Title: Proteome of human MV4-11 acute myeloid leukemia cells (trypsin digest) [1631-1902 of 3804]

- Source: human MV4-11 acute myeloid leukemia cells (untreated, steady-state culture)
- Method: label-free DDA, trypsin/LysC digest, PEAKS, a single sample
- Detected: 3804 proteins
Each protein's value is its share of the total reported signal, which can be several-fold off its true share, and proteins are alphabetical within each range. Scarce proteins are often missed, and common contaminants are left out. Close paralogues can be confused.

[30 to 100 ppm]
gene_name,description
A2ML1,Alpha-2-macroglobulin-like protein 1
AAMDC,Mth938 domain-containing protein
ABCF2,ATP-binding cassette sub-family F member 2
ACSF3,"Malonate--CoA ligase ACSF3, mitochondrial"
ACTR1A,Alpha-centractin
ADGRG5,Adhesion G-protein coupled receptor G5
ADISSP,Adipose-secreted signaling protein
ADPRS,ADP-ribosylhydrolase ARH3
AKAP17A,A-kinase anchor protein 17A
ALDH1L2,Mitochondrial 10-formyltetrahydrofolate dehydrogenase
ANKFY1,Rabankyrin-5
AP2S1,AP-2 complex subunit sigma
ARAP1,"Arf-GAP with Rho-GAP domain, ANK repeat and PH domain-containing protein 1"
ASMTL,Probable bifunctional dTTP/UTP pyrophosphatase/methyltransferase protein
ASPSCR1,Tether containing UBX domain for GLUT4
ATAD2,ATPase family AAA domain-containing protein 2
ATP5MK,"ATP synthase F(0) complex subunit k, mitochondrial"
ATP6V0D1,V-type proton ATPase subunit d 1
ATP6V1F,V-type proton ATPase subunit F
AUP1,Lipid droplet-regulating VLDL assembly factor AUP1
AURKB,Aurora kinase B
BACC1,BPTF-associated chromatin complex component 1
BAX,Apoptosis regulator BAX
BCAS2,Pre-mRNA-splicing factor SPF27
BCAT2,"Branched-chain-amino-acid aminotransferase, mitochondrial"
BCS1L,Mitochondrial chaperone BCS1
BDH1,"D-beta-hydroxybutyrate dehydrogenase, mitochondrial"
BLMH,Bleomycin hydrolase
CARHSP1,Calcium-regulated heat-stable protein 1
CARM1,Histone-arginine methyltransferase CARM1
CCNT1,Cyclin-T1
CD101,Immunoglobulin superfamily member 2
CD180,CD180 antigen
CD2BP2,CD2 antigen cytoplasmic tail-binding protein 2
CD47,Leukocyte surface antigen CD47
CDC73,Parafibromin
CDK9,Cyclin-dependent kinase 9
CEBPZ,CCAAT/enhancer-binding protein zeta
CGGBP1,CGG triplet repeat-binding protein 1
CHAF1B,Chromatin assembly factor 1 subunit B
CHAMP1,Chromosome alignment-maintaining phosphoprotein 1
CHMP5,Charged multivesicular body protein 5
CIP2A,Protein CIP2A
CIRBP,Cold-inducible RNA-binding protein
CLPX,"ATP-dependent clpX-like chaperone, mitochondrial"
COASY,Bifunctional coenzyme A synthase
COPG2,Coatomer subunit gamma-2
CPD,Carboxypeptidase D
CPNE3,Copine-3
CPSF3,Cleavage and polyadenylation specificity factor subunit 3
CSNK2A2,Casein kinase II subunit alpha'
CTBP1,C-terminal-binding protein 1
CTNNBL1,Beta-catenin-like protein 1
CUL1,Cullin-1
CWF19L1,CWF19-like protein 1
CZIB,CXXC motif containing zinc binding protein
DAXX,Death domain-associated protein 6
DCAF7,DDB1- and CUL4-associated factor 7
DDX27,Probable ATP-dependent RNA helicase DDX27
DDX41,Probable ATP-dependent RNA helicase DDX41
DERA,Deoxyribose-phosphate aldolase
DHX33,ATP-dependent RNA helicase DHX33
DHX36,ATP-dependent DNA/RNA helicase DHX36
DHX37,Probable ATP-dependent RNA helicase DHX37
DNAJB12,DnaJ homolog subfamily B member 12
DOCK10,Dedicator of cytokinesis protein 10
DOCK5,Dedicator of cytokinesis protein 5
DPY30,Protein dpy-30 homolog
DRAP1,Dr1-associated corepressor
DUS3L,tRNA-dihydrouridine(47) synthase [NAD(P)(+)]-like
ECPAS,Proteasome adapter and scaffold protein ECM29
EEF1A2,Elongation factor 1-alpha 2
EHMT1,Histone-lysine N-methyltransferase EHMT1
EIF2B2,Translation initiation factor eIF2B subunit beta
ELAC2,Zinc phosphodiesterase ELAC protein 2
EMG1,Ribosomal RNA small subunit methyltransferase NEP1
EML2,Echinoderm microtubule-associated protein-like 2
EXOC4,Exocyst complex component 4
EXOC8,Exocyst complex component 8
FADS2,Acyl-CoA 6-desaturase
FAF2,FAS-associated factor 2
FAM114A2,Protein FAM114A2
FAM210A,Protein FAM210A
FAM32A,Protein FAM32A
FBXO6,F-box only protein 6
FNBP4,Formin-binding protein 4
FNTA,Protein farnesyltransferase/geranylgeranyltransferase type-1 subunit alpha
FOXK1,Forkhead box protein K1
GABPA,GA-binding protein alpha chain
GALNT1,Polypeptide N-acetylgalactosaminyltransferase 1
GGCT,Gamma-glutamylcyclotransferase
GMPPA,Mannose-1-phosphate guanylyltransferase regulatory subunit alpha
GMPPB,Mannose-1-phosphate guanylyltransferase catalytic subunit beta
GNL1,Guanine nucleotide-binding protein-like 1
GOLPH3,Golgi phosphoprotein 3
GON7,EKC/KEOPS complex subunit GON7
GRAMD4,GRAM domain-containing protein 4
GTF2B,Transcription initiation factor IIB
GTF3C5,General transcription factor 3C polypeptide 5
GUSB,Beta-glucuronidase
GYG1,Glycogenin-1
HIBCH,"3-hydroxyisobutyryl-CoA hydrolase, mitochondrial"
HNRNPLL,Heterogeneous nuclear ribonucleoprotein L-like
HOOK3,Protein Hook homolog 3
HSD17B8,(3R)-3-hydroxyacyl-CoA dehydrogenase
HSDL2,Hydroxysteroid dehydrogenase-like protein 2
HSPA14,Heat shock 70 kDa protein 14
IK,Protein Red
ILVBL,2-hydroxyacyl-CoA lyase 2
INPP5D,"Phosphatidylinositol 3,4,5-trisphosphate 5-phosphatase 1"
IPO11,Importin-11
ITPR2,"Inositol 1,4,5-trisphosphate-gated calcium channel ITPR2"
K1HB_HUMAN,
KDM1A,Lysine-specific histone demethylase 1A
KPNA4,Importin subunit alpha-3
KRI1,Protein KRI1 homolog
KYAT3,Kynurenine--oxoglutarate transaminase 3
LACTB2,Endoribonuclease LACTB2
LEO1,RNA polymerase-associated protein LEO1
LILRB4,Leukocyte immunoglobulin-like receptor subfamily B member 4
LIMD2,LIM domain-containing protein 2
LIMS1,LIM and senescent cell antigen-like-containing domain protein 1
LRCH4,Leucine-rich repeat and calponin homology domain-containing protein 4
LSM1,U6 snRNA-associated Sm-like protein LSm1
LSM4,U6 snRNA-associated Sm-like protein LSm4
LSS,Lanosterol synthase
MAPRE2,Microtubule-associated protein RP/EB family member 2
MCCC2,"Methylcrotonoyl-CoA carboxylase beta chain, mitochondrial"
MCRIP2,MAPK regulated corepressor interacting protein 2
MECR,"Enoyl-[acyl-carrier-protein] reductase, mitochondrial"
MELTF,Melanotransferrin
METTL1,tRNA (guanine-N(7)-)-methyltransferase
MGAT2,"Alpha-1,6-mannosyl-glycoprotein 2-beta-N-acetylglucosaminyltransferase"
MKI67,Proliferation marker protein Ki-67
MRI1,Methylthioribose-1-phosphate isomerase
MRPL15,Large ribosomal subunit protein uL15m
MRPL50,Large ribosomal subunit protein mL50
MRPL53,Large ribosomal subunit protein mL53
MRPS6,Small ribosomal subunit protein bS6m
MRPS7,Small ribosomal subunit protein uS7m
MSRA,Mitochondrial peptide methionine sulfoxide reductase
MTA1,Metastasis-associated protein MTA1
MYO1C,Unconventional myosin-Ic
NAGA,Alpha-N-acetylgalactosaminidase
NAMPT,Nicotinamide phosphoribosyltransferase
NDUFB1,NADH dehydrogenase [ubiquinone] 1 beta subcomplex subunit 1
NDUFB3,NADH dehydrogenase [ubiquinone] 1 beta subcomplex subunit 3
NDUFB5,"NADH dehydrogenase [ubiquinone] 1 beta subcomplex subunit 5, mitochondrial"
NDUFS4,"NADH dehydrogenase [ubiquinone] iron-sulfur protein 4, mitochondrial"
NDUFS5,NADH dehydrogenase [ubiquinone] iron-sulfur protein 5
NELFCD,Negative elongation factor C/D
NOC3L,Nucleolar complex protein 3 homolog
NOC4L,Nucleolar complex protein 4 homolog
NOL6,Nucleolar protein 6
NTMT1,N-terminal Xaa-Pro-Lys N-methyltransferase 1
NUB1,NEDD8 ultimate buster 1
NUBP2,Cytosolic Fe-S cluster assembly factor NUBP2
NUDCD2,NudC domain-containing protein 2
NUP160,Nuclear pore complex protein Nup160
NXF1,Nuclear RNA export factor 1
OAT,"Ornithine aminotransferase, mitochondrial"
P2RX4,P2X purinoceptor 4
PAPOLA,Poly(A) polymerase alpha
PCYT1A,Choline-phosphate cytidylyltransferase A
PDCD10,Programmed cell death protein 10
PFDN4,Prefoldin subunit 4
PGM1,Phosphoglucomutase-1
PGP,Glycerol-3-phosphate phosphatase
PGRMC1,Membrane-associated progesterone receptor component 1
PLAC8,Placenta-specific gene 8 protein
PLOD3,Multifunctional procollagen lysine hydroxylase and glycosyltransferase LH3
PLXNA1,Plexin-A1
PMPCA,Mitochondrial-processing peptidase subunit alpha
POGLUT1,Protein O-glucosyltransferase 1
POLA1,DNA polymerase alpha catalytic subunit
PPAN,Suppressor of SWI4 1 homolog
PPP4R2,Serine/threonine-protein phosphatase 4 regulatory subunit 2
PPP5C,Serine/threonine-protein phosphatase 5
PRKACA,cAMP-dependent protein kinase catalytic subunit alpha
PRPSAP1,Phosphoribosyl pyrophosphate synthase-associated protein 1
PSPH,Phosphoserine phosphatase
PTER,N-acetyltaurine hydrolase
PTPA,Serine/threonine-protein phosphatase 2A activator
PYCR1,"Pyrroline-5-carboxylate reductase 1, mitochondrial"
QDPR,Dihydropteridine reductase
RAB34,Ras-related protein Rab-34
RB1,Retinoblastoma-associated protein
RBBP7,Histone-binding protein RBBP7
RBMXL2,"RNA-binding motif protein, X-linked-like-2"
RCOR1,REST corepressor 1
RELA,Transcription factor p65
RER1,Protein RER1
RING1,E3 ubiquitin-protein ligase RING1
RNF114,E3 ubiquitin-protein ligase RNF114
RNF214,RING finger protein 214
RNF5,E3 ubiquitin-protein ligase RNF5
RPIA,Ribose-5-phosphate isomerase
RPP25,Ribonuclease P protein subunit p25
RPS6KA4,Ribosomal protein S6 kinase alpha-4
RRM2,Ribonucleoside-diphosphate reductase subunit M2
RRP7A,Ribosomal RNA-processing protein 7 homolog A
RRP9,U3 small nucleolar RNA-interacting protein 2
SAFB,Scaffold attachment factor B1
SAR1B,Small COPII coat GTPase SAR1B
SBNO1,Protein strawberry notch homolog 1
SCFD1,Sec1 family domain-containing protein 1
SCPEP1,Retinoid-inducible serine carboxypeptidase
SEL1L,Protein sel-1 homolog 1
SEPHS1,"Selenide, water dikinase 1"
SFN,14-3-3 protein sigma
SIN3A,Paired amphipathic helix protein Sin3a
SLC25A11,Mitochondrial 2-oxoglutarate/malate carrier protein
SLC25A6,ADP/ATP translocase 3
SLC35B2,Adenosine 3'-phospho 5'-phosphosulfate transporter 1
SLC35F6,Solute carrier family 35 member F6
SLU7,Pre-mRNA-splicing factor SLU7
SMAP1,Stromal membrane-associated protein 1
SMNDC1,Survival of motor neuron-related-splicing factor 30
SNTB1,Beta-1-syntrophin
STAU1,Double-stranded RNA-binding protein Staufen homolog 1
STK10,Serine/threonine-protein kinase 10
STOM,Stomatin
STX18,Syntaxin-18
SYF2,Pre-mRNA-splicing factor SYF2
TBL3,Transducin beta-like protein 3
TERF2,Telomeric repeat-binding factor 2
TEX10,Testis-expressed protein 10
THOC1,THO complex subunit 1
THOC7,THO complex subunit 7
THUMPD3,tRNA (guanine(6)-N(2))-methyltransferase THUMP3
THYN1,Thymocyte nuclear protein 1
TIMM8B,Mitochondrial import inner membrane translocase subunit Tim8 B
TK1,"Thymidine kinase, cytosolic"
TMA16,Translation machinery-associated protein 16
TMED4,Transmembrane emp24 domain-containing protein 4
TMEM30A,Cell cycle control protein 50A
TMX2,Thioredoxin-related transmembrane protein 2
TOMM6,Mitochondrial import receptor subunit TOM6 homolog
TPMT,Thiopurine S-methyltransferase
TRAFD1,TRAF-type zinc finger domain-containing protein 1
TRAPPC2L,Trafficking protein particle complex subunit 2-like protein
TRAPPC3,Trafficking protein particle complex subunit 3
TRIP13,Pachytene checkpoint protein 2 homolog
TRMT1L,tRNA (guanine(27)-N(2))-dimethyltransferase
TRRAP,Transformation/transcription domain-associated protein
TSFM,"Elongation factor Ts, mitochondrial"
TTC4,Tetratricopeptide repeat protein 4
TUBA1C,Tubulin alpha-1C chain
TUBGCP3,Gamma-tubulin complex component 3
TXNDC12,Thioredoxin domain-containing protein 12
UBA6,Ubiquitin-like modifier-activating enzyme 6
UBXN4,UBX domain-containing protein 4
UFC1,Ubiquitin-fold modifier-conjugating enzyme 1
UFL1,E3 UFM1-protein ligase 1
UPF2,Regulator of nonsense transcripts 2
UROD,Uroporphyrinogen decarboxylase
USP48,Ubiquitin carboxyl-terminal hydrolase 48
VAMP7,Vesicle-associated membrane protein 7
VBP1,Prefoldin subunit 3
VPS26B,Vacuolar protein sorting-associated protein 26B
VRK1,Serine/threonine-protein kinase VRK1
VSIR,V-type immunoglobulin domain-containing suppressor of T-cell activation
WDR44,WD repeat-containing protein 44
WDR74,WD repeat-containing protein 74
WTAP,Pre-mRNA-splicing regulator WTAP
YY1,Transcriptional repressor protein YY1
ZC3H11A,Zinc finger CCCH domain-containing protein 11A
ZC3HAV1,Zinc finger CCCH-type antiviral protein 1
ZEB2,Zinc finger E-box-binding homeobox 2
ZNF217,Zinc finger protein 217
ZNF638,Zinc finger protein 638
ZZEF1,Zinc finger ZZ-type and EF-hand domain-containing protein 1